# PC 18:4_17:0

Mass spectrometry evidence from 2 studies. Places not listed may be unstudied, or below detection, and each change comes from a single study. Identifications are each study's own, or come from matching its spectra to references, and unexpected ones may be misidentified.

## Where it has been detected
skeletal muscle (Danio rerio)  1 study
superior frontal grey matter (Homo sapiens)  1 study
superior frontal white matter (Homo sapiens)  1 study
superior parietal grey matter (Homo sapiens)  1 study
superior parietal white matter (Homo sapiens)  1 study